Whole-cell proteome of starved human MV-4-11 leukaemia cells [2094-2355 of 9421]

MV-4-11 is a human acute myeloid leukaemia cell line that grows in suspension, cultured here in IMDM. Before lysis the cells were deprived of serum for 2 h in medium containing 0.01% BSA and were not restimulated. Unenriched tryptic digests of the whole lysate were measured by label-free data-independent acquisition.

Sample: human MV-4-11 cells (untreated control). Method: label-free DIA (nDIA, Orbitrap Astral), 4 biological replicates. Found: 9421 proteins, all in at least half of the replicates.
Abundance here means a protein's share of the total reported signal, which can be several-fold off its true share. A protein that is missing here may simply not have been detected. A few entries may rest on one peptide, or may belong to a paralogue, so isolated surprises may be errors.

gene_name,description,abundance (ppm),found_in
LYPLA2,Acyl-protein thioesterase 2,80,4/4
SH3GL1,Endophilin-A2,80,4/4
VPS4A,Vacuolar protein sorting-associated protein 4A,80,4/4
PLRG1,Pleiotropic regulator 1,80,4/4
DCTN1,Dynactin subunit 1,80,4/4
BMS1,Ribosome biogenesis protein BMS1 homolog,79,4/4
LCP2,Lymphocyte cytosolic protein 2,79,4/4
PRAF2,PRA1 family protein 2,79,4/4
TBCE,Tubulin-specific chaperone E,79,4/4
ATP6V1F,V-type proton ATPase subunit F,79,4/4
MRPL24,Large ribosomal subunit protein uL24m,79,4/4
RBM10,RNA-binding protein 10,79,4/4
UTP15,U3 small nucleolar RNA-associated protein 15 homolog,79,4/4
EMC2,ER membrane protein complex subunit 2,79,4/4
ITGAE,Integrin alpha-E,79,4/4
TBCD,Tubulin-specific chaperone D,79,4/4
PGGT1B,Geranylgeranyl transferase type-1 subunit beta,79,4/4
ACACA,Acetyl-CoA carboxylase 1,79,4/4
SLC4A7,Sodium bicarbonate cotransporter 3,78,4/4
RCOR1,REST corepressor 1,78,4/4
HSDL2,Hydroxysteroid dehydrogenase-like protein 2,78,4/4
PSMB10,Proteasome subunit beta type-10,78,4/4
PAAF1,Proteasomal ATPase-associated factor 1,78,4/4
SNTB1,Beta-1-syntrophin,78,4/4
ABRACL,Costars family protein ABRACL,78,4/4
DPY30,Protein dpy-30 homolog,78,4/4
IFT27,Intraflagellar transport protein 27 homolog,78,4/4
MRPL14,Large ribosomal subunit protein uL14m,78,4/4
WIPF1,WAS/WASL-interacting protein family member 1,78,4/4
PDS5B,Sister chromatid cohesion protein PDS5 homolog B,78,4/4
NXF1,Nuclear RNA export factor 1,78,4/4
ZMPSTE24,CAAX prenyl protease 1 homolog,78,4/4
SKIC8,Superkiller complex protein 8,78,4/4
MRPL46,Large ribosomal subunit protein mL46,78,4/4
PTER,N-acetyltaurine hydrolase,78,4/4
OGFR,Opioid growth factor receptor,78,4/4
CUL3,Cullin-3,78,4/4
MYL3,Myosin light chain 3,78,4/4
EXOSC10,Exosome complex component 10,78,4/4
MMAB,Corrinoid adenosyltransferase MMAB,78,4/4
MRPL13,Large ribosomal subunit protein uL13m,77,4/4
USP48,Ubiquitin carboxyl-terminal hydrolase 48,77,4/4
UBLCP1,Ubiquitin-like domain-containing CTD phosphatase 1,77,4/4
RBM22,Pre-mRNA-splicing factor RBM22,77,4/4
OTUD6B,Deubiquitinase OTUD6B,77,4/4
NBN,Nibrin,77,4/4
CFDP1,Craniofacial development protein 1,77,4/4
RABGGTA,Geranylgeranyl transferase type-2 subunit alpha,77,4/4
KLC2,Kinesin light chain 2,77,4/4
CKB,Creatine kinase B-type,77,4/4
IDH3B,"Isocitrate dehydrogenase [NAD] subunit beta, mitochondrial",77,4/4
AARS2,"Alanine--tRNA ligase, mitochondrial",77,4/4
GHITM,Growth hormone-inducible transmembrane protein,77,4/4
PPIE,Peptidyl-prolyl cis-trans isomerase E,77,4/4
DNAAF5,Dynein axonemal assembly factor 5,77,4/4
TIPRL,TIP41-like protein,77,4/4
POLR2C,DNA-directed RNA polymerase II subunit RPB3,77,4/4
HINT2,Adenosine 5'-monophosphoramidase HINT2,77,4/4
UCHL3,Ubiquitin carboxyl-terminal hydrolase isozyme L3,77,4/4
NDUFS4,"NADH dehydrogenase [ubiquinone] iron-sulfur protein 4, mitochondrial",77,4/4
TNKS1BP1,182 kDa tankyrase-1-binding protein,77,4/4
POLR2A,DNA-directed RNA polymerase II subunit RPB1,77,4/4
LDAH,Lipid droplet-associated hydrolase,77,4/4
RPS4Y1,"Small ribosomal subunit protein eS4, Y isoform 1",76,4/4
HERC4,Probable E3 ubiquitin-protein ligase HERC4,76,4/4
PDXDC1,Pyridoxal-dependent decarboxylase domain-containing protein 1,76,4/4
DDRGK1,DDRGK domain-containing protein 1,76,4/4
LIG1,DNA ligase 1,76,4/4
EXOSC5,Exosome complex component RRP46,76,4/4
MAP1LC3B2/MAP1LC3B,Microtubule-associated protein 1 light chain 3 beta 2,76,4/4
EMC7,Endoplasmic reticulum membrane protein complex subunit 7,76,4/4
NDUFB1,NADH dehydrogenase [ubiquinone] 1 beta subcomplex subunit 1,76,4/4
NOC3L,Nucleolar complex protein 3 homolog,76,4/4
EPB41L3,Band 4.1-like protein 3,76,4/4
SEC23B,Protein transport protein Sec23B,76,4/4
PRPF38B,Pre-mRNA-splicing factor 38B,76,4/4
RASAL3,RAS protein activator like-3,76,4/4
TBL2,Transducin beta-like protein 2,76,4/4
VMA21,Vacuolar ATPase assembly integral membrane protein VMA21,76,4/4
GSK3A,Glycogen synthase kinase-3 alpha,76,4/4
MEPCE,7SK snRNA methylphosphate capping enzyme,76,4/4
MRM3,"rRNA methyltransferase 3, mitochondrial",76,4/4
NOP16,Nucleolar protein 16,76,4/4
TMEM30A,Cell cycle control protein 50A,76,4/4
MLYCD,"Malonyl-CoA decarboxylase, mitochondrial",75,4/4
PAPOLA,Poly(A) polymerase alpha,75,4/4
GEMIN4,Gem-associated protein 4,75,4/4
DOHH,Deoxyhypusine hydroxylase,75,4/4
PPP3CA,Protein phosphatase 3 catalytic subunit alpha,75,4/4
NUBP1,Cytosolic Fe-S cluster assembly factor NUBP1,75,4/4
ZW10,Centromere/kinetochore protein zw10 homolog,75,4/4
DIP2B,Disco-interacting protein 2 homolog B,75,4/4
TMED4,Transmembrane emp24 domain-containing protein 4,75,4/4
RAB3GAP2,Rab3 GTPase-activating protein non-catalytic subunit,75,4/4
FERMT3,Fermitin family homolog 3,75,4/4
GALNT1,Polypeptide N-acetylgalactosaminyltransferase 1,75,4/4
TSPO,Translocator protein,75,4/4
ABCB10,"ATP-binding cassette sub-family B member 10, mitochondrial",74,4/4
ARHGAP4,Rho GTPase-activating protein 4,74,4/4
ISG15,Ubiquitin-like protein ISG15,74,4/4
NDUFA6,NADH dehydrogenase [ubiquinone] 1 alpha subcomplex subunit 6,74,4/4
IRAK4,Interleukin-1 receptor-associated kinase 4,74,4/4
HGS,Hepatocyte growth factor-regulated tyrosine kinase substrate,74,4/4
WDR74,WD repeat-containing protein 74,74,4/4
NFS1,Cysteine desulfurase,74,4/4
CRIP1,Cysteine-rich protein 1,74,4/4
ENSA,Alpha-endosulfine,74,4/4
SEPTIN6,Septin-6,74,4/4
LUC7L,Putative RNA-binding protein Luc7-like 1,74,4/4
MRPS2,Small ribosomal subunit protein uS2m,74,4/4
PELP1,"Proline-, glutamic acid- and leucine-rich protein 1",74,4/4
PTPRC,Receptor-type tyrosine-protein phosphatase C,74,4/4
KRTCAP2,Dolichyl-diphosphooligosaccharide--protein glycosyltransferase subunit KCP2,74,4/4
AMPD2,AMP deaminase 2,74,4/4
IRGQ,Immunity-related GTPase family Q protein,74,4/4
EIF2B5,Translation initiation factor eIF2B subunit epsilon,74,4/4
IGBP1,Immunoglobulin-binding protein 1,74,4/4
DUSP23,Dual specificity protein phosphatase 23,73,4/4
AARSD1,Alanyl-tRNA editing protein Aarsd1,73,4/4
CHTOP,Chromatin target of PRMT1 protein,73,4/4
TRIP6,Thyroid receptor-interacting protein 6,73,4/4
COPS3,COP9 signalosome complex subunit 3,73,4/4
DTD1,D-aminoacyl-tRNA deacylase 1,73,4/4
MED20,Mediator of RNA polymerase II transcription subunit 20,73,4/4
ALDH3A2,Aldehyde dehydrogenase family 3 member A2,73,4/4
LZIC,Protein LZIC,73,4/4
SPR,Sepiapterin reductase,73,4/4
PLBD2,Putative phospholipase B-like 2,73,4/4
ISOC1,Isochorismatase domain-containing protein 1,73,4/4
UTP18,U3 small nucleolar RNA-associated protein 18 homolog,73,4/4
TMX2,Thioredoxin-related transmembrane protein 2,73,4/4
EHD4,EH domain-containing protein 4,73,4/4
NIBAN2,Protein Niban 2,73,4/4
UBA5,Ubiquitin-like modifier-activating enzyme 5,73,4/4
ACSL4,Long-chain-fatty-acid--CoA ligase 4,73,4/4
CDKN2AIP,CDKN2A-interacting protein,73,4/4
UAP1L1,UDP-N-acetylhexosamine pyrophosphorylase-like protein 1,73,4/4
MRPL44,Large ribosomal subunit protein mL44,73,4/4
PDPR,"Pyruvate dehydrogenase phosphatase regulatory subunit, mitochondrial",73,4/4
SMARCE1,SWI/SNF-related matrix-associated actin-dependent regulator of chromatin subfamily E member 1,73,4/4
AP2A2,AP-2 complex subunit alpha-2,73,4/4
PRIM1,DNA primase small subunit,72,4/4
PSMD10,26S proteasome non-ATPase regulatory subunit 10,72,4/4
ACSM5,"Acyl-coenzyme A synthetase ACSM5, mitochondrial",72,3/4
LYN,Tyrosine-protein kinase Lyn,72,4/4
PPP1R8,Nuclear inhibitor of protein phosphatase 1,72,4/4
EML2,Echinoderm microtubule-associated protein-like 2,72,4/4
GNAQ,Guanine nucleotide-binding protein G(q) subunit alpha,72,4/4
IWS1,Protein IWS1 homolog,72,4/4
CELF2,CUGBP Elav-like family member 2,72,4/4
TMED3,Transmembrane emp24 domain-containing protein 3,72,4/4
NACC1,Nucleus accumbens-associated protein 1,72,4/4
PREB,Guanine nucleotide-exchange factor SEC12,72,4/4
DHX30,ATP-dependent RNA helicase DHX30,72,4/4
NOL11,Nucleolar protein 11,72,4/4
PRRC2A,Protein PRRC2A,72,4/4
ACYP1,Acylphosphatase-1,72,4/4
SYNE1,Nesprin-1,72,4/4
GLRX5,"Glutaredoxin-related protein 5, mitochondrial",72,4/4
CD53,Leukocyte surface antigen CD53,72,4/4
WASF2,Actin-binding protein WASF2,72,4/4
TMEM214,Transmembrane protein 214,72,4/4
MRPS10,Small ribosomal subunit protein uS10m,72,4/4
STX12,Syntaxin-12,71,4/4
VPS35L,VPS35 endosomal protein-sorting factor-like,71,4/4
AAMP,Angio-associated migratory cell protein,71,4/4
METTL13,eEF1A lysine and N-terminal methyltransferase,71,4/4
WSCD1,Sialate:O-sulfotransferase 1,71,4/4
EXOC4,Exocyst complex component 4,71,4/4
NPLOC4,Nuclear protein localization protein 4 homolog,71,4/4
METTL26,Methyltransferase-like 26,71,4/4
RBM28,RNA-binding protein 28,71,4/4
RPAP3,RNA polymerase II-associated protein 3,71,4/4
DDAH2,Putative hydrolase DDAH2,71,4/4
ADPRS,ADP-ribosylhydrolase ARH3,71,4/4
PCYOX1L,Prenylcysteine oxidase 1-like,71,4/4
PPP1R10,Serine/threonine-protein phosphatase 1 regulatory subunit 10,71,4/4
ZC3H11A,Zinc finger CCCH domain-containing protein 11A,71,4/4
SNX27,Sorting nexin-27,71,4/4
EXOSC2,Exosome complex component RRP4,71,4/4
USP11,Ubiquitin carboxyl-terminal hydrolase 11,71,4/4
KYAT3,Kynurenine--oxoglutarate transaminase 3,71,4/4
PUS7,Pseudouridylate synthase 7 homolog,71,4/4
LAMTOR4,Ragulator complex protein LAMTOR4,71,4/4
DDX52,Probable ATP-dependent RNA helicase DDX52,71,4/4
EIF2B4,Translation initiation factor eIF2B subunit delta,71,4/4
GMPPA,Mannose-1-phosphate guanylyltransferase regulatory subunit alpha,71,4/4
CSNK2A2,Casein kinase II subunit alpha',71,4/4
GNA11,Guanine nucleotide-binding protein subunit alpha-11,71,4/4
SEC16A,Protein transport protein Sec16A,71,4/4
ASPH,Aspartyl/asparaginyl beta-hydroxylase,71,4/4
NAA25,"N-alpha-acetyltransferase 25, NatB auxiliary subunit",71,4/4
HDHD5,Haloacid dehalogenase-like hydrolase domain-containing 5,71,4/4
RWDD4,RWD domain-containing protein 4,71,4/4
TOR1A,Torsin-1A,71,4/4
CPT2,"Carnitine O-palmitoyltransferase 2, mitochondrial",71,4/4
MRPL21,Large ribosomal subunit protein bL21m,71,4/4
CLASP1,CLIP-associating protein 1,71,4/4
CUL4B,Cullin-4B,71,4/4
LYAR,Cell growth-regulating nucleolar protein,71,4/4
ASCC2,Activating signal cointegrator 1 complex subunit 2,71,4/4
THOC3,THO complex subunit 3,71,4/4
GTF2F1,General transcription factor IIF subunit 1,70,4/4
CDK11B,Cyclin-dependent kinase 11B,70,4/4
MAP1S,Microtubule-associated protein 1S,70,4/4
CHLSN,Protein cholesin,70,4/4
THUMPD3,tRNA (guanine(6)-N(2))-methyltransferase THUMP3,70,4/4
PTCD3,Small ribosomal subunit protein mS39,70,4/4
LGALS9B,Galectin-9B,70,4/4
POLR1D,DNA-directed RNA polymerases I and III subunit RPAC2,70,4/4
PSAP,Prosaposin,70,4/4
YME1L1,ATP-dependent zinc metalloprotease YME1L1,70,4/4
URM1,Ubiquitin-related modifier 1,70,4/4
GATAD2A,Transcriptional repressor p66-alpha,70,4/4
MAPK3,Mitogen-activated protein kinase 3,70,4/4
ABHD11,sn-1-specific diacylglycerol lipase ABHD11,70,4/4
CCNK,Cyclin-K,70,4/4
LRRC8C,Volume-regulated anion channel subunit LRRC8C,70,4/4
RRP1B,Ribosomal RNA processing protein 1 homolog B,70,4/4
USP4,Ubiquitin carboxyl-terminal hydrolase 4,70,4/4
TOLLIP,Toll-interacting protein,70,4/4
RRP7A,Ribosomal RNA-processing protein 7 homolog A,70,4/4
DNAJC11,DnaJ homolog subfamily C member 11,70,4/4
HAGH,"Hydroxyacylglutathione hydrolase, mitochondrial",70,4/4
PNO1,RNA-binding protein PNO1,70,4/4
WDR11,WD repeat-containing protein 11,70,4/4
BPNT2,"Golgi-resident adenosine 3',5'-bisphosphate 3'-phosphatase",70,4/4
TBC1D5,TBC1 domain family member 5,69,4/4
B2M,Beta-2-microglobulin,69,4/4
CASD1,N-acetylneuraminate (7)9-O-acetyltransferase,69,4/4
VAV2,Guanine nucleotide exchange factor VAV2,69,4/4
PRPSAP2,Phosphoribosyl pyrophosphate synthase-associated protein 2,69,4/4
CSNK1A1,Casein kinase I isoform alpha,69,4/4
KRT14,"Keratin, type I cytoskeletal 14",69,4/4
NDUFS5,NADH dehydrogenase [ubiquinone] iron-sulfur protein 5,69,4/4
PEX11B,Peroxisomal membrane protein 11B,69,4/4
ALDH5A1,"Succinate-semialdehyde dehydrogenase, mitochondrial",69,4/4
CHMP1A,Charged multivesicular body protein 1a,69,4/4
SDF2L1,Stromal cell-derived factor 2-like protein 1,69,4/4
FAM107B,Protein FAM107B,69,4/4
MTOR,Serine/threonine-protein kinase mTOR,69,4/4
TMEM160,Transmembrane protein 160,69,4/4
SHMT1,"Serine hydroxymethyltransferase, cytosolic",69,4/4
LRRC57,Leucine-rich repeat-containing protein 57,69,4/4
HDHD2,Haloacid dehalogenase-like hydrolase domain-containing protein 2,69,4/4
LIPA,Lysosomal acid lipase/cholesteryl ester hydrolase,69,4/4
SEC24D,Protein transport protein Sec24D,69,4/4
DDI2,Protein DDI1 homolog 2,69,4/4
PPP1CB,Serine/threonine-protein phosphatase PP1-beta catalytic subunit,69,4/4
CLPTM1L,Lipid scramblase CLPTM1L,69,4/4
GCA,Grancalcin,69,4/4
HDDC2,5'-deoxynucleotidase HDDC2,68,4/4
OSTC,Oligosaccharyltransferase complex subunit OSTC,68,4/4
M6PR,Cation-dependent mannose-6-phosphate receptor,68,4/4
TOE1,Target of EGR1 protein 1,68,4/4
TLE1,Transducin-like enhancer protein 1,68,4/4
GOT1,"Aspartate aminotransferase, cytoplasmic",68,4/4
CFAP20,Cilia- and flagella-associated protein 20,68,4/4
TRAPPC1,Trafficking protein particle complex subunit 1,68,4/4
DR1,Protein Dr1,68,4/4
CARS2,"Probable cysteine--tRNA ligase, mitochondrial",68,4/4
COX6A1,"Cytochrome c oxidase subunit 6A1, mitochondrial",68,4/4